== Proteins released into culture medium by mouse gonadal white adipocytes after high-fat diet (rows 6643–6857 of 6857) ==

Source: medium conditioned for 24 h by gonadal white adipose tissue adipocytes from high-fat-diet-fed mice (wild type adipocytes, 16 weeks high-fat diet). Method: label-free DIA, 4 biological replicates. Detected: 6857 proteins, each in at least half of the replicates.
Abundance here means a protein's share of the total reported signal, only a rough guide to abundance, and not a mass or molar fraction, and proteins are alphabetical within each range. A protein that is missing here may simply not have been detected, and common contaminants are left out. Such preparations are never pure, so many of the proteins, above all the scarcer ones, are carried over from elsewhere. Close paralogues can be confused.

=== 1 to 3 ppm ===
Gene	Protein name	Known location
Aar2	Protein AAR2 homolog	
Actr5	Actin-related protein 5	nucleus
Adcy7	Adenylate cyclase type 7	membrane
Akr1cl	Aldo-keto reductase family 1, member C-like	
Armcx4	Armadillo repeat containing, X-linked 4	
Atf2	Cyclic AMP-dependent transcription factor ATF-2	nucleus and cytoplasm
Bltp1	Bridge-like lipid transfer protein family member 1	cell membrane and endoplasmic reticulum
Brd7	Bromodomain-containing protein 7	nucleus and chromosome
Ccpg1	Cell cycle progression protein 1	cytoplasmic granule membrane
Cdadc1	Cytidine and dCMP deaminase domain-containing protein 1	cytoplasm and nucleus
Cdan1	Codanin-1	cytoplasm and nucleus
Cep250	Centrosome-associated protein CEP250	cytoplasm and perinuclear region
Ctdspl2	CTD small phosphatase-like protein 2	
Cyren	Cell cycle regulator of non-homologous end joining	cytoplasm and nucleus
Ebna1bp2	Probable rRNA-processing protein EBP2	nucleus and nucleolus
Emg1	Ribosomal RNA small subunit methyltransferase NEP1	nucleus and nucleolus
Eogt	EGF domain-specific O-linked N-acetylglucosamine transferase	endoplasmic reticulum
Epb41l5	Band 4.1-like protein 5	cytoplasm and cell junction
Fam83f	Protein FAM83F	cell membrane
Fbxo28	F-box only protein 28	chromosome and centromere
Fbxw9	F-box/WD repeat-containing protein 9	
Fgd3	FYVE, RhoGEF and PH domain-containing protein 3	cytoplasm and cytoskeleton
Gan	Gigaxonin	cytoplasm and cytoskeleton
Glce	D-glucuronyl C5-epimerase	Golgi
Gm5431	Predicted gene 5431	
Gnrhr	Gonadotropin-releasing hormone receptor	cell membrane
Gpbp1l1	Vasculin-like protein 1	nucleus
Hipk2	Homeodomain-interacting protein kinase 2	nucleus and pml body
Jmjd1c	Probable JmjC domain-containing histone demethylation protein 2C	nucleus
Lrrc58	Leucine-rich repeat-containing protein 58	
Mak16	Protein MAK16 homolog	nucleus and nucleolus
Mdfic	MyoD family inhibitor domain-containing protein	cytoplasm and secreted
Med1	Mediator of RNA polymerase II transcription subunit 1	nucleus
Msh2	DNA mismatch repair protein Msh2	nucleus and chromosome
Naa16	N-alpha-acetyltransferase 16, NatA auxiliary subunit	
Ncoa3	Nuclear receptor coactivator 3	cytoplasm and nucleus
Ncoa4	Nuclear receptor coactivator 4	cytoplasmic vesicle and autophagosome
Nob1	RNA-binding protein NOB1	nucleus
Nop9	Nucleolar protein 9	
Or8k1	Olfactory receptor	
Pde8a	High affinity cAMP-specific and IBMX-insensitive 3',5'-cyclic phosphodiesterase 8A	
Pigo	GPI ethanolamine phosphate transferase 3, catalytic subunit	endoplasmic reticulum
Pkd2	Polycystin-2	cell projection and cilium membrane
Pld1	Phospholipase D1	cytoplasm and perinuclear region
Plekha7	Pleckstrin homology domain-containing family A member 7	cell junction and adherens junction
Plscr4	Phospholipid scramblase 4	cell membrane and nucleus
Ppp2r2c	Serine/threonine-protein phosphatase 2A 55 kDa regulatory subunit B gamma isoform	
Prkd2	Serine/threonine-protein kinase D2	cytoplasm and cell membrane
Prr36	Proline rich 36	
Ptrh1	Probable peptidyl-tRNA hydrolase	
Rngtt	mRNA-capping enzyme	nucleus
Rxra	Retinoic acid receptor RXR-alpha	nucleus and cytoplasm
Slc22a4	Solute carrier family 22 member 4	apical cell membrane and mitochondrion
Slc41a3	Solute carrier family 41 member 3	mitochondrion
Smc1b	Structural maintenance of chromosomes protein 1B	nucleus and chromosome
Srfbp1	Serum response factor-binding protein 1	cytoplasm and perinuclear region
Suz12	Polycomb protein Suz12	nucleus and chromosome
Tafazzin	Tafazzin	mitochondrion
Tcf4	Transcription factor 4	nucleus
Tec	Tyrosine-protein kinase Tec	cytoplasm and cell membrane
Tex9	Testis-expressed protein 9	cytoplasm and cytoskeleton
Tfcp2	Alpha-globin transcription factor CP2	nucleus
Tlr7	Toll-like receptor 7	endosome membrane and endoplasmic reticulum
Tmem164	Transmembrane protein 164	membrane
Top3b	DNA topoisomerase 3-beta-1	
Traf3	TNF receptor-associated factor 3	cytoplasm and endosome
Trim30b	Tripartite motif-containing 30B	
Tut1	Speckle targeted PIP5K1A-regulated poly(A) polymerase	nucleus and nucleolus
Ufsp1	Ufm1-specific protease 1	cytoplasm and cytosol
Usp6nl	USP6 N-terminal-like protein	Golgi and cytoplasmic vesicle
Xrcc6	X-ray repair cross-complementing protein 6	nucleus and chromosome
Zeb2	Zinc finger E-box-binding homeobox 2	nucleus and chromosome
Zfp36	mRNA decay activator protein ZFP36	nucleus and cytoplasm
Zfyve9	Zinc finger FYVE domain-containing protein	

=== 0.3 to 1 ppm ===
Gene	Name	Known location
Aars2	Alanine--tRNA ligase, mitochondrial	mitochondrion
Abl1	Tyrosine-protein kinase ABL1	cytoplasm and cytoskeleton
Abl2	Tyrosine-protein kinase ABL2	cytoplasm and cytoskeleton
Adgrl3	Adhesion G protein-coupled receptor L3	cell membrane and postsynaptic cell membrane
Agtpbp1	Cytosolic carboxypeptidase 1	cytoplasm and cytosol
Ankrd52	Serine/threonine-protein phosphatase 6 regulatory ankyrin repeat subunit C	
B3gnt8	UDP-GlcNAc:betaGal beta-1,3-N-acetylglucosaminyltransferase 8	Golgi
BC025920	cDNA sequence BC025920	
Bcl2l12	BCL2 like 12	
Bdp1	Transcription factor TFIIIB component B'' homolog	nucleus
Brpf1	Peregrin	nucleus and chromosome
Camkk2	Calcium/calmodulin-dependent protein kinase kinase 2	nucleus and cytoplasm
Cdhr1	Cadherin-related family member 1	cell membrane
Cdk19	Cyclin-dependent kinase 19	cytoplasm and perinuclear region
Cdkn2b	Cyclin-dependent kinase 4 inhibitor B	
Chpf2	Hexosyltransferase	
Cln6	Ceroid-lipofuscinosis, neuronal 6	
Col11a1	Collagen alpha-1(XI) chain	secreted and extracellular space
Cox15	Heme A synthase COX15	mitochondrion
Cpsf4l	Cleavage and polyadenylation specificity factor subunit 4	
Cyp39a1	24-hydroxycholesterol 7-alpha-hydroxylase	endoplasmic reticulum and microsome membrane
Dcaf1	DDB1- and CUL4-associated factor 1	cytoplasm and nucleus
Ddx51	ATP-dependent RNA helicase DDX51	nucleus and nucleolus
Dennd1c	DENN domain-containing protein 1C	cytoplasm and cytosol
Dhx16	Pre-mRNA-splicing factor ATP-dependent RNA helicase DHX16	
Drc7	Dynein regulatory complex subunit 7	cell projection and cilium
Dstyk	Dual serine/threonine and tyrosine protein kinase	cytoplasm and cell membrane
Dusp12	Dual specificity protein phosphatase 12	nucleus and cytoplasm
Ecd	Protein ecdysoneless homolog	cytoplasm and nucleus
Eml5	Echinoderm microtubule-associated protein-like 5	cytoplasm and cytoskeleton
Ercc4	DNA repair endonuclease XPF	nucleus and chromosome
Ercc5	DNA excision repair protein ERCC-5	nucleus and chromosome
Esrra	Steroid hormone receptor ERR1	nucleus and cytoplasm
Ezh1	Histone-lysine N-methyltransferase EZH1	nucleus
Fads1	Acyl-CoA (8-3)-desaturase	endoplasmic reticulum and mitochondrion
Fbxl8	F-box/LRR-repeat protein 8	
Fbxw2	F-box/WD repeat-containing protein 2	
Filip1l	Filamin A-interacting protein 1-like	cytoplasm and membrane
Galnt12	Polypeptide N-acetylgalactosaminyltransferase 12	Golgi
Galnt14	Polypeptide N-acetylgalactosaminyltransferase 14	Golgi
Garre1	Granule associated Rac and RHOG effector 1	
Ggta1	N-acetyllactosaminide alpha-1,3-galactosyltransferase	Golgi
Gpr143	G-protein coupled receptor 143	melanosome membrane and lysosome
Gsdmc3	Gasdermin-C3	cytoplasm and cytosol
H2-M10.4	Histocompatibility 2, M region locus 10.4	
Hax1	HCLS1-associated protein X-1	mitochondrion and endoplasmic reticulum
Hirip3	HIRA-interacting protein 3	nucleus
Hpgd	15-hydroxyprostaglandin dehydrogenase [NAD(+)]	cytoplasm
Htra4	Serine protease HTRA4	secreted
Irak1	Interleukin-1 receptor-associated kinase 1	cytoplasm and nucleus
Jcad	Junctional cadherin 5-associated protein	cell junction and adherens junction
Kat5	Histone acetyltransferase KAT5	nucleus and chromosome
Kdelr2	ER lumen protein-retaining receptor 2	endoplasmic reticulum and Golgi
Kiaa0319l	Dyslexia-associated protein KIAA0319-like protein	cytoplasmic granule membrane and Golgi
Lcor	Ligand dependent nuclear receptor corepressor	
Lilra6	Leukocyte immunoglobulin-like receptor, subfamily A (with TM domain), member 6	
Lpar1	Lysophosphatidic acid receptor 1	cell surface and cell membrane
Lrrc41	Leucine-rich repeat-containing protein 41	
Lrrcc1	Leucine-rich repeat and coiled-coil domain-containing protein 1	cytoplasm and cytoskeleton
Maged1	Melanoma-associated antigen D1	nucleus and cytoplasm
Map3k5	Mitogen-activated protein kinase kinase kinase 5	cytoplasm and endoplasmic reticulum
Mapkapk3	MAP kinase-activated protein kinase 3	nucleus and cytoplasm
Mb	Myoglobin	cytoplasm and sarcoplasm
Med20	Mediator of RNA polymerase II transcription subunit 20	nucleus
Med22	Mediator of RNA polymerase II transcription subunit 22	nucleus
Mgat4f	MGAT4 family, member F	
Mroh9	Maestro heat-like repeat family member 9	
Mthfd2l	Bifunctional methylenetetrahydrofolate dehydrogenase/cyclohydrolase 2, mitochondrial	mitochondrion
Mturn	Maturin	cytoplasm
Ncapd3	Condensin-2 complex subunit D3	nucleus
Ndst2	Bifunctional heparan sulfate N-deacetylase/N-sulfotransferase 2	Golgi
Nova2	RNA-binding protein Nova-2	nucleus
Nsmaf	Protein FAN	
Nt5dc2	5'-nucleotidase domain containing 2	
Or14c46	Olfactory receptor 310	
Pde1c	Dual specificity calcium/calmodulin-dependent 3',5'-cyclic nucleotide phosphodiesterase 1C	lysosome
Pde4dip	Myomegalin	cytoplasm and cytoskeleton
Pdlim2	PDZ and LIM domain protein 2	cytoplasm and cytoskeleton
Pkia	cAMP-dependent protein kinase inhibitor alpha	
Pknox1	Pbx/knotted 1 homeobox	
Pld2	Phospholipase D2	cell membrane
Plekha3	Pleckstrin homology domain-containing family A member 3	Golgi
Pno1	RNA-binding protein PNO1	nucleus and nucleolus
Polk	DNA polymerase kappa	nucleus
Polr3c	DNA-directed RNA polymerase III subunit RPC3	nucleus
Polr3d	DNA-directed RNA polymerase III subunit RPC4	nucleus
Prkag2	5'-AMP-activated protein kinase subunit gamma-2	
Rab27b	Ras-related protein Rab-27B	membrane and late endosome
Rbm7	RNA-binding protein 7	nucleus and nucleoplasm
Rbmx2	RNA-binding motif protein, X-linked 2	nucleus
Rfc2	Replication factor C subunit 2	nucleus
Rgl3	Ral guanine nucleotide dissociation stimulator-like 3	
Rgs18	Regulator of G-protein signaling 18	cytoplasm
Riok1	Serine/threonine-protein kinase RIO1	cytoplasm and cytosol
Rnf34	E3 ubiquitin-protein ligase RNF34	cell membrane and endomembrane system
Rpp14	Hydroxyacyl-thioester dehydratase type 2	
Rufy2	RUN and FYVE domain-containing protein 2	nucleus
Rusc2	AP-4 complex accessory subunit RUSC2	cytoplasm and cytosol
Samd4a	Protein Smaug homolog 1	cytoplasm and cell projection
Samsn1	SAM domain-containing protein SAMSN-1	nucleus and cytoplasm
Scai	Protein SCAI	membrane and nucleus
Sipa1l3	Signal-induced proliferation-associated 1-like protein 3	apical cell membrane
Slc25a32	Solute carrier family 25 member 32	mitochondrion
Slc2a6	Solute carrier family 2, facilitated glucose transporter member 6	lysosome
Slc4a4	Electrogenic sodium bicarbonate cotransporter 1	basolateral cell membrane and cell membrane
Slc66a2	Solute carrier family 66 member 2	membrane
Smc6	Structural maintenance of chromosomes protein 6	nucleus and chromosome
Sp3	Transcription factor Sp3	nucleus and pml body
Stbd1	Starch-binding domain-containing protein 1	preautophagosomal structure membrane and endoplasmic reticulum
Tbc1d25	TBC1 domain family member 25	cytoplasm and cytoplasmic vesicle
Thap7	THAP domain-containing protein 7	nucleus and chromosome
Tirap	Toll/interleukin-1 receptor domain-containing adapter protein	
Tmem219	Insulin-like growth factor-binding protein 3 receptor	cell membrane
Tmem267	Transmembrane protein 267	membrane
Tmem41b	Transmembrane protein 41B	endoplasmic reticulum and endomembrane system
Tmem59	Transmembrane protein 59	late endosome membrane and lysosome
Tsen2	tRNA-splicing endonuclease subunit Sen2	nucleus and nucleolus
Tstd1	Thiosulfate sulfurtransferase (rhodanese)-like domain containing 1	
Tubgcp5	Gamma-tubulin complex component 5	cytoplasm and cytoskeleton
Tysnd1	Peroxisomal leader peptide-processing protease	peroxisome
Ust	Uronyl 2-sulfotransferase	Golgi
Utp20	Small subunit processome component 20 homolog	nucleus and nucleolus
Vcpkmt	Protein N-lysine methyltransferase METTL21D	cytoplasm
Wdcp	WD repeat and coiled-coil-containing protein	
Wdhd1	WD repeat and HMG-box DNA-binding protein 1	nucleus and nucleoplasm
Zfand3	AN1-type zinc finger protein 3	
Znf239	Zinc finger protein 239	nucleus

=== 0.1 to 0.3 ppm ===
Gene name	Description	Known location
Adgra2	Adhesion G protein-coupled receptor A2	cell membrane and cell projection
Clspn	Claspin	nucleus
Eef2kmt	Protein-lysine N-methyltransferase EEF2KMT	cytoplasm
Etv6	Transcription factor ETV6	nucleus
Fanci	Fanconi anemia group I protein homolog	nucleus and cytoplasm
Kntc1	Kinetochore-associated protein 1	cytoplasm and nucleus
Ldaf1	Lipid droplet assembly factor 1	endoplasmic reticulum and lipid droplet
Lipt2	Octanoyl-[acyl-carrier-protein]:protein N-octanoyltransferase LIPT2, mitochondrial	mitochondrion
Nod1	Nucleotide-binding oligomerization domain-containing protein 1	cell membrane and apical cell membrane
Rictor	Rapamycin-insensitive companion of mTOR	cell membrane and endoplasmic reticulum
Scn1a	Sodium channel protein type 1 subunit alpha	cell membrane
Tfb1m	Dimethyladenosine transferase 1, mitochondrial	mitochondrion
Ttc17	Tetratricopeptide repeat protein 17	cytoplasm and cell membrane
Zfand2a	AN1-type zinc finger protein 2A	cytoplasm and nucleus